**HexCer with a 20:1 acyl chain**

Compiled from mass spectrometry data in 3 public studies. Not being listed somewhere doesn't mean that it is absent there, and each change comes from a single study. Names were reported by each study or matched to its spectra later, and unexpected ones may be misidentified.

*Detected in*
A549 cells (Homo sapiens) [1 study]
entorhinal cortex (Mus musculus) [1 study]
primary visual cortex (Mus musculus) [1 study]

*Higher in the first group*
TLR2 ligand (48 h) vs untreated, in bone marrow-derived macrophages differentiated in culture from C57BL/6J mice: quantified only in TLR2 48 h (n=4)
TLR9 ligand (48 h) vs untreated, in bone marrow-derived macrophages differentiated in culture from C57BL/6J mice: quantified only in TLR9 48 h (n=4)
TLR2 ligand (48 h) vs untreated, in bone marrow-derived macrophages from C57BL/6J mice: quantified only in WT TLR2 (n=4)